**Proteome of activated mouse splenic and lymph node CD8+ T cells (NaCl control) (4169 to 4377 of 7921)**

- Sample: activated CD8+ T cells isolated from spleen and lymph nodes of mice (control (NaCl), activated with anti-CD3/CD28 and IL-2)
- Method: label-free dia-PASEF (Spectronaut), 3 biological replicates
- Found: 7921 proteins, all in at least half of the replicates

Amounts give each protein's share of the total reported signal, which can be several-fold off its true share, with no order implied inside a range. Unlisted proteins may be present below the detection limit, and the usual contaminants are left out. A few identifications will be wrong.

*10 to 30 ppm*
Symbol,Protein name
Abcb11,Bile salt export pump
Abhd10,"Palmitoyl-protein thioesterase ABHD10, mitochondrial"
Abi2,Abl interactor 2
Acot1,Acyl-coenzyme A thioesterase 1
Adck1,AarF domain-containing protein kinase 1
Ahdc1,Transcription factor Gibbin
Alg2,"Alpha-1,3/1,6-mannosyltransferase ALG2"
Amd2/Amd1,S-adenosylmethionine decarboxylase proenzyme 2
Anapc13,Anaphase-promoting complex subunit 13
Ankrd13a,Ankyrin repeat domain-containing protein 13A
Ankrd52,Serine/threonine-protein phosphatase 6 regulatory ankyrin repeat subunit C
Apex2,DNA-(apurinic or apyrimidinic site) endonuclease
Apmap,Adipocyte plasma membrane-associated protein
Arhgap15,Rho GTPase-activating protein 15
Arhgap27,Rho GTPase-activating protein 27
Arid4b,AT-rich interactive domain-containing protein 4B
Arih2,E3 ubiquitin-protein ligase ARIH2
Arl8a,ADP-ribosylation factor-like protein 8A
Atad2b,"ATPase family, AAA domain-containing 2B"
Atf7,Cyclic AMP-dependent transcription factor ATF-7
Atp6v0a2,V-type proton ATPase 116 kDa subunit a 2
Atpaf1,ATP synthase mitochondrial F1 complex assembly factor 1
Bcl2,Apoptosis regulator Bcl-2
Brd7,Bromodomain-containing protein 7
Caap1,Caspase activity and apoptosis inhibitor 1
Carmil2,"Capping protein, Arp2/3 and myosin-I linker protein 2"
Ccdc85c,Coiled-coil domain-containing protein 85C
Ccdc97,Coiled-coil domain-containing protein 97
Ccnl1,Cyclin-L1
Cdca2,Cell division cycle-associated protein 2
Cdca5,Sororin
Cdipt,CDP-diacylglycerol--inositol 3-phosphatidyltransferase
Cenpv,Centromere protein V
Cep250,Centrosome-associated protein CEP250
Cfap418,Cilia- and flagella-associated protein 418
Chek1,Serine/threonine-protein kinase Chk1
Chmp6,Charged multivesicular body protein 6
Chp1,Calcineurin B homologous protein 1
Cib1,Calcium and integrin-binding protein 1
Coa7,Cytochrome c oxidase assembly factor 7
Commd10,COMM domain-containing protein 10
Cst3,Cystatin-C
Cyld,Ubiquitin carboxyl-terminal hydrolase CYLD
D8Ertd738e,Leydig cell tumor 10 kDa protein homolog
Dalrd3,DALR anticodon-binding domain-containing protein 3
Ddx28,Probable ATP-dependent RNA helicase DDX28
Derpc,Decreased expression in renal and prostate cancer protein
Dhx35,RNA helicase
Dis3l2,DIS3-like exonuclease 2
Dnaaf10,Dynein axonemal assembly factor 10
Donson,Protein downstream neighbor of Son
Dst,Dystonin
Ephx1,Epoxide hydrolase 1
Epn1,Epsin-1
Erlin2,Erlin-2
Fam117b,Protein FAM117B
Fam185a,Protein FAM185A
Fancd2,Fanconi anemia group D2 protein homolog
Fanci,Fanconi anemia group I protein homolog
Fbxo33,F-box only protein 33
Fbxo38,F-box only protein 38
Fdft1,Squalene synthase
Fn1,Fibronectin
Foxp4,Forkhead box protein P4
Gbp9,Guanylate-binding protein 9
Gdpgp1,GDP-D-glucose phosphorylase 1
Gimap5,GTPase IMAP family member 5
Gmeb2,Glucocorticoid modulatory element-binding protein 2
Gns,N-acetylglucosamine-6-sulfatase
Golm1,Golgi membrane protein 1
Gsk3a,Glycogen synthase kinase-3 alpha
Gypc,Glycophorin-C
Haus1,HAUS augmin-like complex subunit 1
Hira,Protein HIRA
Ing3,Inhibitor of growth protein 3
Ing4,Inhibitor of growth protein 4
Ino80,Chromatin-remodeling ATPase INO80
Inpp5k,Inositol polyphosphate 5-phosphatase K
Ints2,Integrator complex subunit 2
Ist1,IST1 homolog
Itpr3,"Inositol 1,4,5-trisphosphate-gated calcium channel ITPR3"
Kansl2,KAT8 regulatory NSL complex subunit 2
Kat8,Histone acetyltransferase KAT8
Kdm3a,Lysine-specific demethylase 3A
Keap1,Kelch-like ECH-associated protein 1
Kif13b,Kinesin family member 13B
Krt8,"Keratin, type II cytoskeletal 8"
Lage3,EKC/KEOPS complex subunit Lage3
Lars2,"Probable leucine--tRNA ligase, mitochondrial"
Lime1,Lck-interacting transmembrane adapter 1
Lyrm2,LYR motif-containing protein 2
Map4k5,Mitogen-activated protein kinase kinase kinase kinase 5
Mccc2,"Methylcrotonoyl-CoA carboxylase beta chain, mitochondrial"
Mcm3ap,Germinal-center associated nuclear protein
Med9,Mediator of RNA polymerase II transcription subunit 9
Mib1,E3 ubiquitin-protein ligase MIB1
Micos13,MICOS complex subunit MIC13
Mkrn1,RING-type E3 ubiquitin transferase
Mocs2,Molybdopterin synthase sulfur carrier subunit
Mrpl42,Large ribosomal subunit protein mL42
Mrpl55,Large ribosomal subunit protein mL55
Mrps12,Small ribosomal subunit protein uS12m
Mtco1,Cytochrome c oxidase subunit 1
Mycbp2,E3 ubiquitin-protein ligase MYCBP2
Nat2,Arylamine N-acetyltransferase 2
Ncln,BOS complex subunit NCLN
Nenf,Neudesin
Nfatc3,Nuclear factor of activated T-cells c3 isoform IB-deltaXa
Nin,Ninein
Nipsnap2,NIPSNAP domain-containing protein
Notch2,Neurogenic locus notch homolog protein 2
Npat,Protein NPAT
Nsun4,5-cytosine rRNA methyltransferase NSUN4
Nudt4,Diphosphoinositol polyphosphate phosphohydrolase 2
Orc6,Origin recognition complex subunit 6
Pag1,Phosphoprotein associated with glycosphingolipid-enriched microdomains 1
Pank2,"Pantothenate kinase 2, mitochondrial"
Pars2,"Probable proline--tRNA ligase, mitochondrial"
Paxip1,PAX-interacting protein 1
Phf8,Histone lysine demethylase PHF8
Plaat3,Phospholipase A and acyltransferase 3
Plekho2,Pleckstrin homology domain-containing family O member 2
Pnkd,Probable thioesterase PNKD
Pofut1,GDP-fucose protein O-fucosyltransferase 1
Poglut2,Protein O-glucosyltransferase 2
Pole,DNA polymerase epsilon catalytic subunit A
Polr3b,DNA-directed RNA polymerase III subunit RPC2
Polr3h,DNA-directed RNA polymerase III subunit RPC8
Pphln1,Periphilin-1
Ppp2r2d,Serine/threonine-protein phosphatase 2A 55 kDa regulatory subunit B delta isoform
Prkcd,Protein kinase C delta type
Prkci,Protein kinase C iota type
Ptar1,Protein prenyltransferase alpha subunit repeat-containing 1
Ptms,Ptms protein
Pxn,Paxillin
Q80WR5,UPF0688 protein C1orf174 homolog
Q922M7,Ashwin
Q9R1N7,Glucosidase II alpha-subunit
R3hdm1,R3hdm1 protein
Rab4b,Ras-related protein Rab-4B
Rad54l2,Helicase ARIP4
Rbck1,RanBP-type and C3HC4-type zinc finger-containing protein 1
Rbfa,"Putative ribosome-binding factor A, mitochondrial"
Rbm12b2,RNA-binding protein 12B-B
Rbm33,RNA-binding protein 33
Rcc1l,RCC1-like G exchanging factor-like protein
Recql5,ATP-dependent DNA helicase Q5
Rmdn1,Regulator of microtubule dynamics protein 1
Rnf10,E3 ubiquitin-protein ligase RNF10
Rnf214,RING finger protein 214
Rnf25,E3 ubiquitin-protein ligase RNF25
Rnf7,RING-box protein 2
Rpl37,Large ribosomal subunit protein eL37
Rpp14,Ribonuclease P protein subunit p14
Rprd1a,Regulation of nuclear pre-mRNA domain-containing protein 1A
Rrn3,RNA polymerase I-specific transcription initiation factor RRN3
Rrp36,rRNA biogenesis protein RRP36
Rufy3,Protein RUFY3
Scaf1,"Splicing factor, arginine/serine-rich 19"
Scamp3,Secretory carrier-associated membrane protein
Scd1,Acyl-CoA desaturase 1
Sco2,"Protein SCO2 homolog, mitochondrial"
Scrn2,Secernin-2
Sdhaf4,"Succinate dehydrogenase assembly factor 4, mitochondrial"
Shfl,Shiftless antiviral inhibitor of ribosomal frameshifting protein homolog
Sike1,Suppressor of IKBKE 1
Slc12a2,Solute carrier family 12 member 2
Slc19a1,Reduced folate transporter
Slc25a17,Peroxisomal membrane protein PMP34
Slc35e1,Solute carrier family 35 member E1
Slc39a6,Zinc transporter ZIP6
Spc24,Kinetochore protein Spc24
Sptlc2,Serine palmitoyltransferase 2
Srcap,Snf2-related CREBBP activator protein
Stx4,Syntaxin-4
Sun2,SUN domain-containing protein 2
Synpo,Synaptopodin
Taf7l2,Taf7l2
Tasor,Protein TASOR
Tbc1d10c,Carabin
Tcf20,Transcription factor 20
Tdg,G/T mismatch-specific thymine DNA glycosylase
Tkfc,Triokinase/FMN cyclase
Tmem214,Transmembrane protein 214
Tmf1,TATA element modulatory factor
Tnrc6b,Trinucleotide repeat-containing gene 6B protein
Traf2,TNF receptor-associated factor 2
Trub1,Pseudouridylate synthase TRUB1
Tsg101,Tumor susceptibility gene 101 protein
Ttc4,Tetratricopeptide repeat protein 4
Tut7,Terminal uridylyltransferase 7
Txndc15,Thioredoxin domain-containing protein 15
Unk,RING finger protein unkempt homolog
Usp42,Ubiquitin carboxyl-terminal hydrolase 42
Vamp4,Vesicle-associated membrane protein 4
Vamp8,Vesicle-associated membrane protein 8
Vps33a,Vacuolar protein sorting-associated protein 33A
Vps37a,Vacuolar protein sorting-associated protein 37A
Vrk2,Serine/threonine-protein kinase VRK2
Wdr37,WD repeat-containing protein 37
Wdr44,WD repeat-containing protein 44
Ypel5,Protein yippee-like 5
Zhx2,Zinc fingers and homeoboxes protein 2
Zmat3,Zinc finger matrin type 3
Zmiz1,Zinc finger MIZ domain-containing protein 1
Zmpste24,CAAX prenyl protease 1 homolog
Zmym2,Zinc finger MYM-type protein 2
Zmym4,Zinc finger MYM-type protein 4
Znf148,Zinc finger protein 148